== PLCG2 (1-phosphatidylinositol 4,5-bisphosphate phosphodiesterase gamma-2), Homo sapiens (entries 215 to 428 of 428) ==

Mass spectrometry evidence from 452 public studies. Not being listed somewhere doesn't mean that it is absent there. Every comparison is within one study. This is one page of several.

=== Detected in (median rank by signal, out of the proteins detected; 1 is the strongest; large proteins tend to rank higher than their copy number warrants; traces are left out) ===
  HEK293 cells	no. 4300 of 7700 (13 studies, middle half 3100 to 4900)
  skin tumor	no. 4100 of 6500 (1 study)
  Huh7 cells	no. 4800 of 9000 (2 studies, 4000 to 5600)
  HEK293T cells (Homo sapiens with Severe acute respiratory syndrome coronavirus 2)	no. 3700 of 5200 (1 study)
  MIA PaCa-2 cells	no. 4100 of 6500 (4 studies, 3100 to 5700)
  LM2 cells	no. 4400 of 7400 (1 study)
  transplanted colon organoids	no. 4200 of 6700 (1 study)
  colon cancer cells	no. 4000 of 6100 (1 study)
  BT-549 cells	no. 4300 of 7000 (1 study)
  HEK293 Flp-In cells	no. 4700 of 8400 (1 study)
  A549 cells (Homo sapiens with Simian adenovirus Y25 with Severe acute respiratory syndrome coronavirus 2)	no. 4200 of 6400 (1 study)
  lung endothelial cells	no. 4900 of 8500 (1 study)
  H460 cells	no. 4300 of 6500 (1 study)
  brain endothelial cells	no. 4900 of 8500 (1 study)
  patient-derived tumoroids	no. 4300 of 6600 (1 study)
  HCCLM3 cells	no. 4100 of 5800 (1 study)
  U2OS cells	no. 4500 of 7000 (6 studies, 970 to 6400)
  JHOC-5 cells	no. 4400 of 6900 (2 studies, 3200 to 5700)
  A549 cells (Homo sapiens with Influenza A virus)	no. 5000 of 8600 (1 study)
  A549-hACE2 cells (Homo sapiens with Severe acute respiratory syndrome coronavirus 2)	no. 4400 of 6700 (1 study)
  SK-MEL-28 cells	no. 5600 of 11000 (1 study)
  renal proximal tubular epithelial cells	no. 4700 of 7500 (1 study)
  HT-29 cells	no. 4700 of 7500 (1 study)
  renal proximal tubular epithelial cells (Homo sapiens with BK polyomavirus)	no. 4800 of 7500 (1 study)
  A375 cells	no. 5200 of 9000 (1 study)
  exocrine pancreas	no. 4500 of 6700 (1 study)
  BT-20 cells	no. 5000 of 8100 (1 study)
  organotypic epidermis	no. 4600 of 6700 (1 study)
  A549-hACE2 cells	no. 4600 of 6700 (1 study)
  mesenchymal stem cells	no. 4900 of 7500 (1 study)
  AsPC-1 cells	no. 4600 of 6700 (1 study)
  HMC3 cells	no. 5100 of 8200 (1 study)
  induced pluripotent stem cells	no. 5200 of 8000 (5 studies, 4700 to 5600)
  SK-MEL-2 cells	no. 5200 of 8000 (1 study)
  DLD-1 cells	no. 5700 of 9300 (2 studies, 4900 to 6500)
  embryoid bodies	no. 5800 of 9500 (1 study)
  PANC-1 cells	no. 5600 of 8600 (1 study)
  T-REx-293 cells	no. 5700 of 8900 (1 study)
  prefrontal cortex	no. 5600 of 8500 (1 study)
  embryonic stem cells	no. 5800 of 9000 (1 study)
  iPSC-derived cardiomyocytes	no. 5700 of 8600 (2 studies, 4200 to 7100)
  trophectoderm-like cells	no. 5700 of 8600 (1 study)
  SNU-C5 cells (Homo sapiens with Escherichia coli)	no. 5900 of 9100 (1 study)
  PSN1 cells	no. 5800 of 8900 (1 study)
  HaCaT cells	no. 5700 of 8400 (1 study)
  SNU-C5 cells	no. 5600 of 8000 (1 study)
  lentoid bodies	no. 5800 of 8700 (1 study)
  LPS141 cells	no. 5700 of 8200 (1 study)
  foreskin fibroblasts	no. 5900 of 8800 (1 study)
  HT-1080 cells	no. 6100 of 8900 (1 study)
  D283 Med cells	no. 6400 of 9600 (1 study)

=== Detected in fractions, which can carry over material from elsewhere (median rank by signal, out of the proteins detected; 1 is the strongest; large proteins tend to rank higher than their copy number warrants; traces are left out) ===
  PLB-985 cells, extracellular vesicles (Homo sapiens with Aspergillus fumigatus)	no. 13 of 1500 (1 study)
  PLB-985 cells, extracellular vesicles	no. 14 of 1500 (1 study)
  plasma cells, cell surface	no. 170 of 3500 (1 study)
  neutrophils, neutrophil extracellular traps	no. 140 of 640 (1 study)
  neutrophils, cytosol	no. 220 of 1500 (1 study)
  SU-DHL-5 cells, chromatin	no. 490 of 3400 (1 study)
  urine, extracellular vesicles	no. 360 of 1500 (1 study)
  BLaER1 cells, chromatin	no. 920 of 4800 (1 study)
  Jurkat cells, extracellular vesicles	no. 1200 of 4600 (1 study)

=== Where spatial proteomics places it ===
  cytosol (UniProt gives membrane raft)	HEK293 cells, THP-1 cells
  cytosol, including cytoskeleton (UniProt gives membrane raft)	MCF7 cells

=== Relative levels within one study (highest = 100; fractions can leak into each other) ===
  haematopoietic and lymphoid cancer cell lines 100, biliary tract cancer cell lines 31, thyroid cancer cells 27, breast cancer cell lines 27, down to prostate cancer cell lines 13
  HCC70 cells 100, HCC1937 cells 44, MCF7 cells 41, HCC1187 cells 33, down to SK-BR-3 cells 17
  MDA-MB-468 cells 100, HCC2157 cells 51, HCC1937 cells 50, HCC1599 cells 40, down to SUM185PE cells 23
  SUP-B15 cells cell surface 100, BEL-1 cells cell surface 61, REH cells cell surface 61, EBV B lymphoblastoid cells cell surface 58, down to SEM cells cell surface 23
  SD-1 cells 100, SKM-1 cells 75, OCI-AML2 cells 68, THP-1 cells 56, down to KG-1a cells 1
  MN-60 cells 100, 380 cells 74, CCRF-SB cells 71, COG-LL-356h cells 69, down to MOLT-14 cells 11
  stromal vascular fraction 100, white adipose tissue 35, adipocytes 14
  HCT116 cells 100, HEK293T cells 40, U2OS cells 35, RPE1 cells 10
  Jurkat cells 100, NCI-H2030 cells 54, SK-MEL-2 cells 39, LPS141 cells 30, down to SK-MEL-147 cells 18
  Panc 10.05 cells 100, SW1990 cells 50, MIA PaCa-2 cells 27, AsPC-1 cells 25, down to PANC-1 cells 17
  Jurkat cells 100, RKO cells 25, K562 cells 22, MCF7 cells 17, down to GAMG cells 1
  NOMO-1 cells 100, K562 cells 13, MOLM-16 cells 3

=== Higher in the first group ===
  gefitinib (48 h) vs untreated, both with control siRNA, in human A431 epidermoid carcinoma cells: 1.4x (n=3)
  gefitinib (48 h) vs untreated, both with BCL6 siRNA, in human A431 epidermoid carcinoma cells: 1.3x (n=3)
  embryoid bodies vs iPSCs, in embryoid bodies differentiated from human hi12 iPSCs vs human hi12 induced pluripotent stem cells: 2.3x (n=3)
  embryoid body differentiation vs undifferentiated stem cells, in embryoid bodies differentiated from human H9 embryonic stem cells vs human H9 embryonic stem cells: 1.4x (n=3)
  embryoid body differentiation vs undifferentiated stem cells, in embryoid bodies differentiated from human HS980 embryonic stem cells vs human HS980 embryonic stem cells: 1.4x (n=3)
  polychromatophilic stage vs late basophilic stage, in FACS-sorted erythroid cells from in vitro differentiation of human CD34+ hematopoietic stem and progenitor cells: 5.7x (n=4)
  gefitinib-resistant HCC827/GR vs parental HCC827, in human HCC827 lung adenocarcinoma cells: quantified only in GR resistant (n=3)
  miR-497-5p mimic vs negative control mimic, in human HCT116 colorectal cancer cells: 1.7x (n=3)
  CSC-enriched spheroids in serum-free 3D culture vs adherent parental cells in serum-containing medium, in human HCT116 colorectal cancer cells: 4.4x (n=3)
  14 days on 2D polystyrene vs day 0, in CD34-positive hematopoietic stem cells from mobilized peripheral blood of healthy donors, expanded in vitro: 1.5x (n=4)
  HNF4A DNA-binding domain deletion vs wild type, at day 9, in hepatic progenitor cells (day 9 of differentiation) derived from human embryonic stem cells: 1.9x (n=4)
  HNF4A SUMO consensus motif mutant (K365R, D367A) vs wild type, at day 9, in hepatic progenitor cells (day 9 of differentiation) derived from human embryonic stem cells: 1.5x (n=4)
  venetoclax-azacitidine resistant subline vs parental, in human HL-60 acute myeloid leukemia cells: 1.9x (n=4)
  induced hepatocytes vs iPSCs, both control, in induced hepatocytes differentiated from human iPSCs in culture vs human induced pluripotent stem cells: quantified only in iHep control (n=5)
  day 1 vs day 0 of neuronal differentiation, in H9 human embryonic stem cells differentiating into induced neurons by NGN2 induction: 1.4x (n=2)
  day 2 vs day 0 of neuronal differentiation, in H9 human embryonic stem cells differentiating into induced neurons by NGN2 induction: 1.4x (n=2)
  iPSC 201B7 vs parental dermal fibroblasts, in human induced pluripotent stem cells 201B7 vs human dermal fibroblasts HDF1388 in culture: quantified only in iPSC (n=3)
  aneurysm tissue without thrombus vs control aorta, in infrarenal abdominal aorta tissue from human adults: 15x (n=5)
  day 4 of differentiation vs day 0 iPSCs, in human Ff-I01 iPSCs differentiated into hepatocyte-like cells in 2D culture: 1.4x (n=2)
  apical-out suspension culture vs Matrigel culture, both in differentiation medium for 6 days, in human jejunal enteroids derived from adult stem cells: 1.8x (n=4)
  chromophobe renal cell carcinoma tumour vs adjacent healthy kidney tissue, in adjacent non-tumour kidney tissue from patients with chromophobe renal cell carcinoma: 54x (n=10)
  lymphocyte-rich hepatocellular carcinoma vs adjacent normal tissue, in formalin-fixed paraffin-embedded liver tissue from patients with hepatocellular carcinoma: 3.3x (n=13)
  STARD7 shRNA knockdown vs control shRNA, in human MCF7 breast cancer cells: 2.1x (n=3)
  palbociclib (7 days) vs DMSO, in serum-containing medium, in human MDA-MB-231 breast cancer cells: 1.5x (n=2)
  palbociclib (7 days) vs DMSO, serum-free medium for the last 24 h, in human MDA-MB-231 breast cancer cells: 1.3x (n=3)
  RMC-7977 (168 h) vs DMSO, in human PANC-1 pancreatic cancer cells: 1.6x (n=3)
  day 59 duct-like organoids vs day 13 pancreatic progenitors, in pancreatic cells differentiated in vitro from human embryonic stem cell line HUES8: 1.9x (n=3)
  compound T (48 h) vs DMSO, in human PC3 cells: 1.7x (n=3)
  day 18 vs day 0 of neuronal induction, 2D culture, in human ReNcell neural stem cells differentiated into neurons: 1.5x (n=2)
  2 days after wounding vs 1 day after wounding, in full-thickness skin biopsies from leg wounds of healthy older adults: 1.5x (n=14)
  periprosthetic joint infection vs non-infectious arthroplasty failure, in sonicate fluid from arthroplasty components removed at revision surgery from people: 4.9x (n=24)
  TNF plus cycloheximide (24 h) vs before treatment, in culture supernatant of human THP-1 cells: 2x (n=4)
  40 nM bis-HTE-dd-cGAMP for 18 h vs untreated, in human THP-1 monocytic cells: 2.2x (n=4)
  CKD stage 3 vs healthy controls, in urine of adult people: 9.4x (n=6)
  CKD stage 5 vs healthy controls, in urine of adult people: 8.2x (n=6)

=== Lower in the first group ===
  EBV infection (2 days) vs uninfected, in primary B cells isolated from human peripheral blood and cultured: 1.7x (n=3)
  EBV infection (4 days) vs uninfected, in primary B cells isolated from human peripheral blood and cultured: 2x (n=3)
  EBV infection (7 days) vs uninfected, in primary B cells isolated from human peripheral blood and cultured: 2x (n=3)
  EBV infection (14 days) vs uninfected, in primary B cells isolated from human peripheral blood and cultured: 1.9x (n=3)
  EBV infection (28 days) vs uninfected, in primary B cells isolated from human peripheral blood and cultured: 2.2x (n=3)
  ML-792 (SUMOi) vs DMSO, 24 h after induction, in chromatin fraction of human BLaER1 cells: 2.2x (n=3)
  ARDS vs healthy control, in sorted CD14++CD16- classical blood monocytes of adults: 1.9x (n=4)
  triple-negative breast tumor vs matched adjacent non-tumor tissue, in surgically resected breast tissue from patients with triple-negative breast cancer: 1.6x (n=9)
  96 h after BCR stimulation vs before stimulation, in primary chronic lymphocytic leukemia B cells from peripheral blood of patients, cultured ex vivo: 1.5x (n=6)
  primary colorectal carcinoma vs normal adjacent mucosa, in colon tissue of patients with metastatic colorectal cancer: 2.7x (n=4)
  colorectal cancer tumor vs adjacent normal tissue, in colon tissue from colorectal cancer patients: 1.6x (n=45)
  rosiglitazone vs solvent control, in adipocytes differentiated in culture from stromal vascular fraction cells of human subcutaneous adipose tissue: 2.4x (n=7)
  ATP5F1B knockout vs wild type, in human HEK293 cells: 1.7x (n=3)
  Ngn2-induced neurons (18 days) vs hiPSCs, in human hiPSC-derived Ngn2-induced neurons vs human hiPSCs: 13x (n=2)
  day 6 vs day 0 of neuronal differentiation, in H9 human embryonic stem cells differentiating into induced neurons by NGN2 induction: 2.1x (n=2)
  day 8 vs day 0 of neuronal differentiation, in H9 human embryonic stem cells differentiating into induced neurons by NGN2 induction: 3x (n=2)
  day 10 vs day 0 of neuronal differentiation, in H9 human embryonic stem cells differentiating into induced neurons by NGN2 induction: 3.5x (n=2)
  day 12 vs day 0 of neuronal differentiation, in H9 human embryonic stem cells differentiating into induced neurons by NGN2 induction: 4.3x (n=2)
  day 7 of neuronal induction vs undifferentiated iPSCs, in human iPSC-derived cells carrying doxycycline-inducible NGN2, cultured feeder-free: quantified only in iPSC (n=3)
  day 14 of neuronal induction vs undifferentiated iPSCs, in human iPSC-derived cells carrying doxycycline-inducible NGN2, cultured feeder-free: quantified only in iPSC (n=3)
  day 60 vs day 5 of maturation, wild type, in human iPSC-derived cardiomyocytes: 12x (n=3)
  iPSC-derived endothelial cells (day 21) vs undifferentiated iPSCs, in human iPSC-derived endothelial cells vs human induced pluripotent stem cells: 5.4x (n=3)
  passage 0 vs day 17 of differentiation, in human induced pluripotent stem cells differentiated into keratinocytes in culture: 2x (n=5)
  day 3 of neuronal differentiation vs undifferentiated iPSCs, in human KOLF2.1J iPSCs differentiated into neurons in culture: 1.9x (n=5)
  day 7 of neuronal differentiation vs undifferentiated iPSCs, in human KOLF2.1J iPSCs differentiated into neurons in culture: quantified only in day 0 (n=5)
  day 10 of neuronal differentiation vs undifferentiated iPSCs, in human KOLF2.1J iPSCs differentiated into neurons in culture: quantified only in day 0 (n=5)
  day 14 of neuronal differentiation vs undifferentiated iPSCs, in human KOLF2.1J iPSCs differentiated into neurons in culture: quantified only in day 0 (n=5)
  day 21 of neuronal differentiation vs undifferentiated iPSCs, in human KOLF2.1J iPSCs differentiated into neurons in culture: quantified only in day 0 (n=5)
  day 17 of differentiation vs day 0 iPSCs, in human Ff-I01 iPSCs differentiated into hepatocyte-like cells in 2D culture: 3.1x (n=2)
  day 21 of differentiation vs day 0 iPSCs, in human Ff-I01 iPSCs differentiated into hepatocyte-like cells in 2D culture: 2.2x (n=3)
  activation for 18 h vs unstimulated, in human Jurkat T cells: 1.8x (n=3)
  imatinib-resistant ImR vs parental K562, both drug-free, in human K562 chronic myeloid leukemia cells and their imatinib-resistant derivative ImR: 1.8x (n=4)
  liver metastasis vs normal adjacent colon mucosa, in liver tissue of patients with metastatic colorectal cancer vs colon tissue of patients with metastatic colorectal cancer: 3.5x (n=4)
  long-term estrogen-deprived (LTED) vs parental, both serum-starved and unstimulated, in human MCF7 breast cancer cells: 3.1x (n=3)
  tamoxifen-resistant (TAMR) vs parental, both serum-starved and unstimulated, in human MCF7 breast cancer cells: quantified only in parental 0 min (n=3)
  long-term estrogen-deprived (LTED) cells in their own estrogen-free medium vs parental cells in normal medium, in human MCF7 breast cancer cells: 2.2x (n=3)
  long-term estrogen deprivation vs parental regular medium, in human MCF7 breast cancer cells: 1.6x (n=3)
  DOT1L inhibitor plus EZH2 inhibitor vs DMSO, in human OCI-Ly18 diffuse large B cell lymphoma cells: 1.5x (n=4)
  STAU1 knockdown vs control, in human RD embryonal rhabdomyosarcoma cells: 2.1x (n=3)
  day 18 vs day 0 of neuronal induction, 3D culture, in human ReNcell neural stem cells differentiated into neurons: 1.4x (n=2)
  10 µM TCBPA vs DMSO (8 days), in in vitro differentiated human SGBS adipocytes: 1.6x (n=4)
  primary ciliary dyskinesia vs cystic fibrosis before therapy, in sputum of adults and adolescents: 1.7x (n=29)
  PMA-differentiated M0 macrophages vs undifferentiated THP-1 monocytes, in PMA-differentiated human THP-1 macrophages vs human THP-1 cells: 1.7x (n=3)
  TBXT-inhibiting DARPin D4 vs control DARPin E3_5, both with non-targeting sgRNA, in human UM-Chor1 chordoma cells expressing Cas9: 1.9x (n=3)
  TBXT-inhibiting DARPin D4 vs control DARPin E3_5, both with IGFBP3 knockout, in human UM-Chor1 chordoma cells expressing Cas9: 1.8x (n=3)

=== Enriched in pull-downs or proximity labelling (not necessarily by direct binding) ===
  nanoparticle set A enrichment vs no nanoparticles, in human cerebrospinal fluid peptides in the flow-through of mixed-mode anion exchange glycopeptide enrichment: quantified only in Nanoparticle A (n=2)
  nanoparticle set B enrichment vs no nanoparticles, in human cerebrospinal fluid peptides in the flow-through of mixed-mode anion exchange glycopeptide enrichment: quantified only in Nanoparticle B (n=2)
  wild-type TTP-APEX2 pull-down vs GFP-APEX2 control, in streptavidin pull-downs of APEX2-labelled proteins from doxycycline-induced human HEK293T cells expressing APEX2 fusion constructs: 2.1x (n=3)
  IRE1α-TurboID vs V5-TurboID control, both with tunicamycin, in streptavidin pull-downs of biotinylated proteins from human HMC-1.2 mast cell leukemia cells expressing IRE1α-TurboID vs streptavidin pull-downs of biotinylated proteins from human HMC-1.2 mast cell leukemia cells expressing V5-TurboID: 5x (n=3)
  IRE1β-TurboID vs V5-TurboID control, both with tunicamycin, in streptavidin pull-downs of biotinylated proteins from human HMC-1.2 mast cell leukemia cells expressing IRE1β-TurboID vs streptavidin pull-downs of biotinylated proteins from human HMC-1.2 mast cell leukemia cells expressing V5-TurboID: 3.3x (n=3)

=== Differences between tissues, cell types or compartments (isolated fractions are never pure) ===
  primary adipocytes vs stromal vascular fraction, in Homo sapiens: 6.3x lower (n=7)
  immune-enriched vs tumor-enriched cellular neighborhood, in archival FFPE triple-negative breast cancer tissue, laser-microdissected cellular neighborhoods: 3.5x higher (n=4)
  membrane/organelle fraction vs cytosol, resting cells, in Homo sapiens CD4+ T cells: 2.3x lower (n=3)
  CD8+ T cells vs B cells, in Homo sapiens: quantified only in B cells (n=4)
  30,000 g pellet vs 10,000 g pellet, in extracellular vesicles from conditioned medium of human Jurkat cells: 1.6x higher (n=3)
  100,000 g pellet vs 10,000 g pellet, in extracellular vesicles from conditioned medium of human Jurkat cells: 2.9x higher (n=3)
  KURAMOCHI vs OVSAHO cells, in Homo sapiens: 1.6x higher (n=6)
  KURAMOCHI vs NIHOVCAR3 cells, in Homo sapiens: quantified only in KURAMOCHI (n=6)
  KURAMOCHI vs CAOV3 cells, in Homo sapiens: 1.6x higher (n=6)
  low-density vs normal-density neutrophils, both from G-CSF-treated donors, in Homo sapiens: 1.9x lower (n=6)
  low-density vs normal-density neutrophils, both after surgery, in Homo sapiens: 1.6x lower (n=4)
  whole adipose tissue vs stromal vascular fraction, in Homo sapiens: 2.6x lower (n=7)

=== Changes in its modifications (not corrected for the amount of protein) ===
  S486 phosphorylation (P16885): 30 min anti-IgM stimulation vs unstimulated, both with DMSO solvent, in human BL-2 Burkitt lymphoma cells: 1.8x higher (n=2)
  S847 phosphorylation (P16885): 30 min anti-IgM stimulation vs unstimulated, both with DMSO solvent, in human BL-2 Burkitt lymphoma cells: 2.4x higher (n=2)
  S871 phosphorylation (P16885): 30 min anti-IgM stimulation vs unstimulated, both with DMSO solvent, in human BL-2 Burkitt lymphoma cells: 1.6x higher (n=2)
  Y1217 phosphorylation (P16885): 30 min anti-IgM stimulation vs unstimulated, both with DMSO solvent, in human BL-2 Burkitt lymphoma cells: 1.6x higher (n=2)
  Y1217 phosphotyrosine (P16885): CRP-XL (10 µg/ml, 5 min) vs resting, in washed blood platelets from healthy adult volunteers: 19x higher (n=5)
  Y1217 tyrosine phosphorylation (P16885): CSK inhibitor (120 min) vs DMSO, in human DOHH2 B-cell lymphoma cells: 2.3x lower (n=3)
  Y1217 tyrosine phosphorylation (P16885): CSK inhibitor (15 min) vs DMSO, in human HBL1 B-cell lymphoma cells: 1.8x lower (n=3)
  Y1217 tyrosine phosphorylation (P16885): CSK inhibitor (120 min) vs DMSO, in human HBL1 B-cell lymphoma cells: 2.6x lower (n=3)
  Y1217 phosphotyrosine (P16885): BTK L528W vs wild-type BTK, both DMSO-treated, in human TMD8 lymphoma cells expressing BTK: 1.6x higher (n=2)
  Y1217 phosphotyrosine (P16885): pirtobrutinib vs DMSO in wild-type BTK cells, in human TMD8 lymphoma cells expressing BTK: 1.6x higher (n=2)
  Y1217 tyrosine phosphorylation (P16885): CSK inhibitor (15 min) vs DMSO, in human TMD8 B-cell lymphoma cells: 1.7x lower (n=3)
  Y1217 tyrosine phosphorylation (P16885): CSK inhibitor (120 min) vs DMSO, in human TMD8 B-cell lymphoma cells: 3.8x lower (n=3)
  Y1245 phosphorylation (P16885): 30 min anti-IgM stimulation vs unstimulated, both with DMSO solvent, in human BL-2 Burkitt lymphoma cells: 4.9x higher (n=2)
  Y1245 phosphotyrosine (P16885): CRP-XL (10 µg/ml, 5 min) vs resting, in washed blood platelets from healthy adult volunteers: 6.8x higher (n=5)
  Y1245 phosphotyrosine (P16885): BTK L528W vs wild-type BTK, both DMSO-treated, in human TMD8 lymphoma cells expressing BTK: 1.4x higher (n=2)
  Y1245 phosphotyrosine (P16885): pirtobrutinib vs DMSO in BTK L528W cells, in human TMD8 lymphoma cells expressing BTK: 2x lower (n=3)
  Y13 phosphorylation (P16885): 30 min anti-IgM stimulation vs unstimulated, both with DMSO solvent, in human BL-2 Burkitt lymphoma cells: 1.6x higher (n=2)
  Y482 phosphorylation (P16885): 30 min anti-IgM stimulation vs unstimulated, both with DMSO solvent, in human BL-2 Burkitt lymphoma cells: 1.6x higher (n=2)
  Y482 phosphotyrosine (P16885): CRP-XL (10 µg/ml, 5 min) vs resting, in washed blood platelets from healthy adult volunteers: 3x higher (n=5)
  Y482 phosphotyrosine (P16885): BTK L528W vs wild-type BTK, both DMSO-treated, in human TMD8 lymphoma cells expressing BTK: 1.5x lower (n=2)
  Y482 phosphotyrosine (P16885): pirtobrutinib vs DMSO in wild-type BTK cells, in human TMD8 lymphoma cells expressing BTK: 2x lower (n=2)
  Y482 phosphotyrosine (P16885): pirtobrutinib vs DMSO in BTK L528W cells, in human TMD8 lymphoma cells expressing BTK: 2.2x lower (n=3)
  Y495 phosphotyrosine (P16885): pirtobrutinib vs DMSO in wild-type BTK cells, in human TMD8 lymphoma cells expressing BTK: 1.5x lower (n=2)
  Y495 phosphotyrosine (P16885): pirtobrutinib vs DMSO in BTK L528W cells, in human TMD8 lymphoma cells expressing BTK: 1.5x lower (n=3)
  Y495 tyrosine phosphorylation (P16885): CSK inhibitor (15 min) vs DMSO, in human TMD8 B-cell lymphoma cells: 1.9x lower (n=3)
  Y680 tyrosine phosphorylation (P16885): 3-IB-PP1 (15 min) vs DMSO, in human TMD8 B-cell lymphoma cells expressing analog-sensitive CSK-T266G: 1.6x lower (n=2)
  Y680 tyrosine phosphorylation (P16885): CSK inhibitor (15 min) vs DMSO, in human TMD8 B-cell lymphoma cells: 1.6x lower (n=3)
  Y753 phosphorylation (P16885): 30 min anti-IgM stimulation vs unstimulated, both with DMSO solvent, in human BL-2 Burkitt lymphoma cells: 2x higher (n=2)
  Y753 phosphorylation (P16885): CRP-XL (10 µg/ml, 5 min) vs resting, in washed blood platelets from healthy adult volunteers: 8.9x higher (n=5)
  Y753 phosphotyrosine (P16885): BTK L528W vs wild-type BTK, both DMSO-treated, in human TMD8 lymphoma cells expressing BTK: 2x higher (n=2)
  Y753 phosphotyrosine (P16885): pirtobrutinib vs DMSO in wild-type BTK cells, in human TMD8 lymphoma cells expressing BTK: 1.7x lower (n=2)
  Y753 phosphotyrosine (P16885): pirtobrutinib vs DMSO in BTK L528W cells, in human TMD8 lymphoma cells expressing BTK: 3.1x lower (n=3)
  Y753 tyrosine phosphorylation (P16885): 3-IB-PP1 (120 min) vs DMSO, in human TMD8 B-cell lymphoma cells expressing analog-sensitive CSK-T266G: 2.6x lower (n=2)
  Y759 phosphorylation (P16885): 30 min anti-IgM stimulation vs unstimulated, both with DMSO solvent, in human BL-2 Burkitt lymphoma cells: 1.5x higher (n=2)
  Y759 phosphotyrosine (P16885): CRP-XL (10 µg/ml, 5 min) vs resting, in washed blood platelets from healthy adult volunteers: 23x higher (n=5)
  Y759 tyrosine phosphorylation (P16885): CSK inhibitor (15 min) vs DMSO, in human DOHH2 B-cell lymphoma cells: 1.8x higher (n=3)
  Y759 phosphotyrosine (P16885): BTK L528W vs wild-type BTK, both DMSO-treated, in human TMD8 lymphoma cells expressing BTK: 1.7x higher (n=2)
  Y759 phosphotyrosine (P16885): pirtobrutinib vs DMSO in BTK L528W cells, in human TMD8 lymphoma cells expressing BTK: 2.1x lower (n=3)
  Y759 tyrosine phosphorylation (P16885): CSK inhibitor (120 min) vs DMSO, in human TMD8 B-cell lymphoma cells: 2x lower (n=3)
  Y858 tyrosine phosphorylation (P16885): CSK inhibitor (15 min) vs DMSO, in human HBL1 B-cell lymphoma cells: 2x lower (n=3)
  Y858 tyrosine phosphorylation (P16885): CSK inhibitor (120 min) vs DMSO, in human HBL1 B-cell lymphoma cells: 2.3x higher (n=3)
  Y936 tyrosine phosphorylation (P16885): CSK inhibitor (15 min) vs DMSO, in human HBL1 B-cell lymphoma cells: 2.3x lower (n=3)
  Y936 tyrosine phosphorylation (P16885): CSK inhibitor (120 min) vs DMSO, in human HBL1 B-cell lymphoma cells: 1.9x higher (n=3)